Title: Ugt2b36 (UDP-glucuronosyltransferase), Mus musculus [Q3UEP4]

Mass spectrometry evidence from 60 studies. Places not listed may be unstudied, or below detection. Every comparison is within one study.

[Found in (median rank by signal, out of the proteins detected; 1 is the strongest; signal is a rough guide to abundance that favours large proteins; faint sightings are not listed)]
hepatocytes | #170 of 6600 (3 studies, 170 to 530)
liver | #380 of 4800 (49 studies, middle half 250 to 540)
reprogrammed hepatocytes | #2300 of 3800 (1 study)
liver sinusoidal endothelial cells | #3800 of 6500 (1 study)

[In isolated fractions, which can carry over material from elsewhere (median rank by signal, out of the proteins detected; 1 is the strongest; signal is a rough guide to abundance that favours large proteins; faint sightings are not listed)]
primary hepatocytes, insoluble fraction | #180 of 2200 (1 study)
liver, mitochondria | #250 of 1500 (4 studies, 170 to 360)
liver, nucleus | #370 of 2800 (1 study)
liver, nuclear extract | #580 of 6500 (1 study)
liver, post-nuclear supernatant | #820 of 3800 (1 study)

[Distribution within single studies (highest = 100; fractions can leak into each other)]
liver 100, brain 7, kidney 5
liver 100, brain 8, kidney 8
liver 100, small intestine 7

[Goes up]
liver of C57BL/6J mice | 4 weeks vs 1 week of age | 3.3x (n=10)

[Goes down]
spleen of C57BL/6J mice | 4 weeks vs 1 week of age | 1.6x (n=10)

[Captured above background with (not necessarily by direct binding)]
pull-downs with avidin beads from mouse liver lysate | RACK2 pull-down vs beads without RACK2 | 75x (n=2)

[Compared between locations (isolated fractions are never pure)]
Mus musculus nuclear extract | kidney vs liver, ZT7 | 5.6x lower (n=3)
Mus musculus nuclear extract | kidney vs liver, ZT10 | 39x lower (n=3)
Mus musculus | liver vs brain | 14x higher (n=2)
Mus musculus | liver vs brain | 13x higher (n=2)
Mus musculus membranes | lung vs liver | quantified only in Liver untreated (n=3)
Mus musculus nuclear extract | lung vs liver, ZT7 | quantified only in Liver ZT7 (n=3)
Mus musculus nuclear extract | lung vs liver, ZT10 | quantified only in Liver ZT10 (n=3)